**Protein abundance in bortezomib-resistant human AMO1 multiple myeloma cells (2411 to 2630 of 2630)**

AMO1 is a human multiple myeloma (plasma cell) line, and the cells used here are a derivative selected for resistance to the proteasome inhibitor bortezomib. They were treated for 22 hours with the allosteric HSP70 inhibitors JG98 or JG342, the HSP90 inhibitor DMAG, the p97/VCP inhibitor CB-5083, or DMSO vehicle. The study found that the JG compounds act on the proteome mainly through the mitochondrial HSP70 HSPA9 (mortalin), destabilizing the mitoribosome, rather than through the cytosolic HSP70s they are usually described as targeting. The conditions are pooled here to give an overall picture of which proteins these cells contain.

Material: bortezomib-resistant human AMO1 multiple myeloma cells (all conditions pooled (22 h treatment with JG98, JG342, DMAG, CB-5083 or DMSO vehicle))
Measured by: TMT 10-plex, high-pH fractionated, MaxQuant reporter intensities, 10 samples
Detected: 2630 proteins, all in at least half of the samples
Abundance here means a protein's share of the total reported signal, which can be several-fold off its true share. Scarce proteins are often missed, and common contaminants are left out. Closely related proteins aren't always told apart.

HAX1: 12 ppm; CCDC91: 12 ppm; ABI1: 12 ppm; UBAC1: 12 ppm; TRIP6: 12 ppm; RABEP1: 12 ppm; MYO1C: 12 ppm; TXLNA: 12 ppm; CHCHD7: 12 ppm; HK1: 12 ppm; MAP7D3: 12 ppm; DPP3: 12 ppm; CERS2: 12 ppm; TBC1D5: 11 ppm.
AARS2: 11 ppm; PBXIP1: 11 ppm; CARM1: 11 ppm; EHD4: 11 ppm; PSMD12: 11 ppm; BAZ1A: 11 ppm; TTC4: 11 ppm; DNAJC10: 11 ppm; ACBD3: 11 ppm; NAPA: 11 ppm; CCNA2: 11 ppm; MRPL50: 11 ppm; PDK1: 11 ppm; PATL1: 11 ppm.
CPT2: 11 ppm; USE1: 11 ppm; PRPS1/PRPS1L1: 10 ppm; UCHL3: 10 ppm; NDUFB1: 10 ppm; ALKBH5: 10 ppm; GLE1: 10 ppm; ACYP2: 10 ppm; PRIM1: 10 ppm; GPALPP1: 10 ppm; EIF2B2: 10 ppm; DDRGK1: 10 ppm; KDM3A: 10 ppm; BPTF: 9.9 ppm.
KIF23: 9.9 ppm; TRIP12: 9.8 ppm; KCTD5: 9.7 ppm; NUP54: 9.7 ppm; CNOT1: 9.7 ppm; MEPCE: 9.7 ppm; TRIM72: 9.6 ppm; YTHDF3/YTHDF1/YTHDF2: 9.5 ppm; NGLY1: 9.5 ppm; MAN2B1: 9.4 ppm; MARK3/MARK2/MARK1: 9.4 ppm; CENPC: 9.4 ppm; NADK2: 9.4 ppm; TLK1: 9.4 ppm.
TYMP: 9.2 ppm; NOP9: 9.2 ppm; ARHGDIB: 9.1 ppm; RPS19BP1: 9.1 ppm; MAN1A1: 8.9 ppm; SNRNP40: 8.9 ppm; GATAD2A: 8.8 ppm; BLTP3A: 8.8 ppm; CHD2: 8.8 ppm; WASF2: 8.8 ppm; ELOC: 8.7 ppm; TRAFD1: 8.7 ppm; ADPRS: 8.6 ppm; ENDOG: 8.5 ppm.
TPM2/TPM1: 8.5 ppm; SZRD1: 8.4 ppm; SMIM13: 8.4 ppm; NCOR1: 8.3 ppm; STEEP1: 8.2 ppm; ZC3HAV1L: 8.2 ppm; STRN4: 8.2 ppm; DNTTIP1: 8.2 ppm; PTCD3: 8.2 ppm; NT5C: 8.1 ppm; MYG1: 8.1 ppm; CNP: 8 ppm; ARFGAP1: 8 ppm; DNAAF10: 7.8 ppm.
NDUFS4: 7.7 ppm; STX18: 7.7 ppm; RAB11FIP5: 7.7 ppm; PRKCD: 7.7 ppm; BASP1: 7.7 ppm; MCL1: 7.6 ppm; ERMP1: 7.4 ppm; MRPL41: 7.4 ppm; DOHH: 7.4 ppm; DNAJC1: 7.3 ppm; C1orf52: 7.3 ppm; GSN: 6.9 ppm; DYNC1LI2: 6.9 ppm; LSM5: 6.8 ppm.
STRN3: 6.7 ppm; PSMD10: 6.6 ppm; PPP1R2B/PPP1R2: 6.5 ppm; STXBP2: 6.5 ppm; ACSF3: 6.4 ppm; MARCKSL1: 6.4 ppm; SPTLC1: 6.4 ppm; CCDC6: 6.3 ppm; GTSE1: 6.2 ppm; LSR: 6.2 ppm; RAB10: 6.1 ppm; METTL13: 6.1 ppm; HDAC7: 6 ppm; OSBPL9: 5.9 ppm.
IRS1: 5.9 ppm; RNF214: 5.9 ppm; GOLGA4: 5.9 ppm; CTSC: 5.9 ppm; GFER: 5.8 ppm; MTX2: 5.8 ppm; GET3: 5.7 ppm; MRPS35: 5.7 ppm; NOC4L: 5.7 ppm; NCDN: 5.7 ppm; GABPB1: 5.5 ppm; MAPK3: 5.3 ppm; RING1: 5.3 ppm; GIPC1: 5.2 ppm.
EHMT1: 5.2 ppm; COMMD6: 5.1 ppm; ETFDH: 5 ppm; WDR89: 5 ppm; NCEH1: 5 ppm; TRIM65: 5 ppm; ACADS: 5 ppm; NDUFA13: 4.9 ppm; FASTKD1: 4.9 ppm; APOO: 4.9 ppm; EXOC1: 4.8 ppm; TIMM10B: 4.8 ppm; TOR1AIP1: 4.8 ppm; BAG5: 4.7 ppm.
SPEN: 4.7 ppm; NUP62: 4.7 ppm; GTF3C5: 4.5 ppm; GTF3C1: 4.5 ppm; WDR36: 4.5 ppm; VPS36: 4.5 ppm; ZFC3H1: 4.4 ppm; SOD2: 4.4 ppm; SMAD2: 4.3 ppm; FAM120A: 4.3 ppm; ADGRE5: 4.2 ppm; MORC2: 4.2 ppm; STAM: 4.2 ppm; TRIP4: 4.1 ppm.
PSMD5: 3.8 ppm; KCTD12: 3.8 ppm; ERICH1: 3.8 ppm; WDR46: 3.5 ppm; GOSR2: 3.5 ppm; TBCC: 3.5 ppm; DYNC1I2: 3.5 ppm; SH2B2: 3.4 ppm; AVEN: 3.4 ppm; ERLIN1: 3.3 ppm; BCL10: 3.3 ppm, seen in 8 of 10; GOLIM4: 3.2 ppm; TAP2/ABCB8/ABCB10: 3.2 ppm; INTS3: 2.9 ppm.
IPO7: 2.9 ppm, seen in 9 of 10; FAM114A2: 2.8 ppm; TRIM32: 2.7 ppm; TBCD: 2.7 ppm; NCOR2: 2.6 ppm, seen in 9 of 10; GATC: 2.5 ppm; IRGQ: 2.5 ppm, seen in 9 of 10; TAF7: 2.5 ppm; ADD1: 2.4 ppm; NUP188: 2.4 ppm, seen in 9 of 10; COA4: 2.3 ppm, seen in 9 of 10; DNAAF5: 2.3 ppm, seen in 9 of 10; SPCS2: 2.2 ppm; ARIH2: 2.2 ppm.
COX7A2: 2.2 ppm; NDRG1: 2.1 ppm, seen in 8 of 10; UAP1L1: 2 ppm, seen in 9 of 10; NUP133: 2 ppm, seen in 9 of 10; VPS52: 2 ppm; IPO4: 1.9 ppm; MSTO1: 1.8 ppm, seen in 8 of 10; LIX1L: 1.8 ppm, seen in 7 of 10; OPLAH: 1.7 ppm, seen in 8 of 10; SEC22B: 1.6 ppm, seen in 9 of 10; SP100: 1.5 ppm; QTRT2: 1.4 ppm, seen in 8 of 10; SETDB1: 1.4 ppm, seen in 9 of 10; NAA35: 1.3 ppm.
TMX3: 1.3 ppm, seen in 8 of 10; EDC3: 1.3 ppm, seen in 9 of 10; SF3B4: 1.2 ppm, seen in 7 of 10; SCAF11: 1.2 ppm, seen in 9 of 10; LGALSL: 1.1 ppm; AFG2B: 1.1 ppm, seen in 9 of 10; RIF1: 1.1 ppm, seen in 7 of 10; EXOSC9: 1 ppm, seen in 7 of 10; TRAPPC3: 0.95 ppm, seen in 7 of 10; EIF2D: 0.87 ppm, seen in 7 of 10; NVL: 0.83 ppm, seen in 7 of 10; APOL2: 0.79 ppm, seen in 6 of 10; RIMOC1: 0.78 ppm, seen in 7 of 10; RAD18: 0.74 ppm, seen in 7 of 10.
CIP2A: 0.71 ppm, seen in 6 of 10; ANKFY1: 0.68 ppm, seen in 5 of 10; NHLRC2: 0.61 ppm, seen in 6 of 10; EXOC8: 0.57 ppm, seen in 6 of 10; TBC1D4: 0.56 ppm, seen in 6 of 10; SARM1: 0.55 ppm, seen in 6 of 10; MRPS30: 0.52 ppm, seen in 5 of 10; FOXO1/FOXO6: 0.46 ppm, seen in 5 of 10; RASA4/RASA4B: 0.3 ppm, seen in 5 of 10; RFC1: 0.26 ppm, seen in 5 of 10.